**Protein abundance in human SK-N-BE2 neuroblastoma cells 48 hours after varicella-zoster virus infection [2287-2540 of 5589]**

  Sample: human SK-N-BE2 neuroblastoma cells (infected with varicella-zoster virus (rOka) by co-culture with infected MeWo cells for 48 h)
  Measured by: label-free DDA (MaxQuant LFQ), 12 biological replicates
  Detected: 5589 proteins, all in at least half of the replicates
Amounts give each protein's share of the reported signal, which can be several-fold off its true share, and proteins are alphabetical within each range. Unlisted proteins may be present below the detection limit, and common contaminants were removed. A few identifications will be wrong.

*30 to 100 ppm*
  ABI2 [Q9NYB9]
  ACADVL [P49748]
  ADISSP [Q9GZN8]
  AGPAT5 [Q9NUQ2]
  APIP [Q96GX9]
  APLP2 [Q06481]
  ARHGEF10 [O15013]
  ARIH1 [Q9Y4X5]
  ARMC1 [Q9NVT9]
  AS3MT [Q9HBK9]
  ATP2B1 [P20020]
  ATP2C1 [P98194]
  ATP5ME [P56385]
  ATP5MK [Q96IX5]
  BAG2 [O95816]
  BLM [P54132]
  BLTP3A [Q6BDS2]
  BUD31 [P41223]
  C11orf98 [E9PRG8]
  CAMK2D [Q13557]
  CAMKV [Q8NCB2]
  CASP3 [P42574]
  CBFB [Q13951]
  CC2D1A [Q6P1N0]
  CCDC6 [Q16204]
  CDC27 [P30260]
  CDC34 [P49427]
  CDK5 [Q00535]
  CGGBP1 [Q9UFW8]
  CHD8 [Q9HCK8]
  CLCC1 [Q96S66]
  CLNS1A [P54105]
  CMAS [Q8NFW8]
  COPS8 [Q99627]
  CORO1A [P31146]
  CPD [O75976]
  CPLX2 [Q6PUV4]
  CPVL [Q9H3G5]
  CSNK1D [P48730]
  CTPS2 [Q9NRF8]
  CWC15 [Q9P013]
  DAD1 [P61803]
  DCAKD [Q8WVC6]
  DCPS [Q96C86]
  DCUN1D5 [Q9BTE7]
  DENR [O43583]
  DERL1 [Q9BUN8]
  DHX40 [Q8IX18]
  DHX8 [Q14562]
  DLGAP5 [Q15398]
  DNAJC13 [O75165]
  DPH5 [Q9H2P9]
  DTD1 [Q8TEA8]
  DYNLL2 [Q96FJ2]
  EHMT1 [Q9H9B1]
  EIF1AD [Q8N9N8]
  ELP3 [Q9H9T3]
  ENY2 [Q9NPA8]
  EP300 [Q09472]
  EXOSC2 [Q13868]
  EXOSC5 [Q9NQT4]
  EXOSC8 [Q96B26]
  FHL2 [Q14192]
  FIS1 [Q9Y3D6]
  FMNL2 [Q96PY5]
  FMR1 [Q06787]
  FOXK1 [P85037]
  GALNT2 [Q10471]
  GATC [O43716]
  GDAP1L1 [Q96MZ0]
  GDPD1 [Q8N9F7]
  GINS4 [Q9BRT9]
  GNL1 [P36915]
  GNS [P15586]
  GSS [P48637]
  GTF2B [Q00403]
  GTF2F2 [P13984]
  H1-4 [P10412]
  HAGH [Q16775]
  HARS2 [P49590]
  HECTD1 [Q9ULT8]
  HIBADH [P31937]
  HIKESHI [Q53FT3]
  HIRIP3 [Q9BW71]
  HMGN1 [P05114]
  ILK [Q13418]
  ILKAP [Q9H0C8]
  INTS4 [Q96HW7]
  INTS7 [Q9NVH2]
  INTS9 [Q9NV88]
  IPO11 [Q9UI26]
  IPO8 [O15397]
  ISY1 [Q9ULR0]
  JMJD6 [Q6NYC1]
  KCTD12 [Q96CX2]
  LAMC1 [P11047]
  LAMTOR5 [O43504]
  LARP4 [Q71RC2]
  LEMD2 [Q8NC56]
  LTV1 [Q96GA3]
  MAGED2 [Q9UNF1]
  MAZ [P56270]
  MBLAC2 [Q68D91]
  MCCC1 [Q96RQ3]
  MECP2 [P51608]
  MED1 [Q15648]
  METTL3 [Q86U44]
  MGST3 [O14880]
  MIX23 [Q4VC31]
  MLH1 [P40692]
  MMTAG2 [Q9BU76]
  MORC2 [Q9Y6X9]
  MPC2 [O95563]
  MPDU1 [O75352]
  MRPL10 [Q7Z7H8]
  MRPL13 [Q9BYD1]
  MRPL17 [Q9NRX2]
  MRPL21 [Q7Z2W9]
  MRPL22 [Q9NWU5]
  MRPL27 [Q9P0M9]
  MRPL43 [Q8N983]
  MRPL53 [Q96EL3]
  MRPL58 [Q14197]
  MRPS18B [Q9Y676]
  MRPS2 [Q9Y399]
  MRPS26 [Q9BYN8]
  MRPS35 [P82673]
  MTOR [P42345]
  MYO1C [O00159]
  NBN [O60934]
  NCAM2 [O15394]
  NCAPD3 [P42695]
  NCOR1 [O75376]
  NDC1 [Q9BTX1]
  NDUFB11 [Q9NX14]
  NDUFB4 [O95168]
  NDUFC2/NDUFC2-KCTD14 [O95298]
  NDUFS4 [O43181]
  NDUFS6 [O75380]
  NDUFS7 [O75251]
  NDUFS8 [O00217]
  NEMF [O60524]
  NFIC [P08651]
  NFXL1 [Q6ZNB6]
  NOP9 [Q86U38]
  NSUN5 [Q96P11]
  NUDT1 [P36639]
  NUFIP2 [Q7Z417]
  NVL [O15381]
  OGA [O60502]
  OGFOD1 [Q8N543]
  ORC3 [Q9UBD5]
  ORC4 [O43929]
  OSBPL3 [Q9H4L5]
  OSTC [Q9NRP0]
  PAF1 [Q8N7H5]
  PDLIM1 [O00151]
  PDP1 [Q9P0J1]
  PDXDC1 [Q6P996]
  PFDN1 [O60925]
  PHF3 [Q92576]
  PI4K2A [Q9BTU6]
  PLK1 [P53350]
  PLS3 [P13797]
  PLXNB2 [O15031]
  PNMA2 [Q9UL42]
  PNO1 [Q9NRX1]
  PNPO [Q9NVS9]
  POFUT1 [Q9H488]
  POLD1 [P28340]
  POLE3 [Q9NRF9]
  POLR1B [Q9H9Y6]
  POLR1G [O15446]
  POLR2C [P19387]
  PPHLN1 [Q8NEY8]
  PPP1R12A [O14974]
  PPP1R2/PPP1R2B [P41236]
  PPP4C [P60510]
  PPP4R2 [Q9NY27]
  PPT1 [P50897]
  PRCC [Q92733]
  PRKCA [P17252]
  PTCD1 [O75127]
  PYM1 [Q9BRP8]
  QNG1 [Q5T6V5]
  RAB35 [Q15286]
  RALA [P11233]
  RANBP9 [Q96S59]
  RBBP6 [Q7Z6E9]
  RER1 [O15258]
  REXO4 [Q9GZR2]
  RHOB [P62745]
  RHOT1 [Q8IXI2]
  RING1 [Q06587]
  RIOX1 [Q9H6W3]
  RMDN1 [Q96DB5]
  RMDN3 [Q96TC7]
  RNMT [O43148]
  RPAP3 [Q9H6T3]
  RPF1 [Q9H9Y2]
  RPS6KA3 [P51812]
  RRP7A [Q9Y3A4]
  RSU1 [Q15404]
  SAMHD1 [Q9Y3Z3]
  SAP30BP [Q9UHR5]
  SCCPDH [Q8NBX0]
  SDCBP [O00560]
  SEC11A [P67812]
  SEC24B [O95487]
  SENP3 [Q9H4L4]
  SEPTIN3 [Q9UH03]
  SEPTIN5 [Q99719]
  SFSWAP [Q12872]
  SLAIN2 [Q9P270]
  SLBP [Q14493]
  SLC10A4 [Q96EP9]
  SLK [Q9H2G2]
  SMAD5 [Q99717]
  SMAP [O00193]
  SNX9 [Q9Y5X1]
  SPIN1 [Q9Y657]
  SQLE [Q14534]
  SQSTM1 [Q13501]
  SREK1 [Q8WXA9]
  STAMBP [O95630]
  SUZ12 [Q15022]
  SYTL4 [Q96C24]
  TACC3 [Q9Y6A5]
  TBCC [Q15814]
  THOC3 [Q96J01]
  THOC6 [Q86W42]
  THUMPD1 [Q9NXG2]
  TLE3 [Q04726]
  TMCO1 [Q9UM00]
  TMEM119 [Q4V9L6]
  TOX4 [O94842]
  TRIM24 [O15164]
  TST [Q16762]
  TXLNG [Q9NUQ3]
  UBQLN2 [Q9UHD9]
  UBR7 [Q8N806]
  UROD [P06132]
  UTP3 [Q9NQZ2]
  VCPIP1 [Q96JH7]
  VEZF1 [Q14119]
  WAPL [Q7Z5K2]
  WASHC5 [Q12768]
  WDR26 [Q9H7D7]
  WRNIP1 [Q96S55]
  YARS2 [Q9Y2Z4]
  YME1L1 [Q96TA2]
  YTHDC1 [Q96MU7]
  YTHDF1 [Q9BYJ9]
  ZMYM4 [Q5VZL5]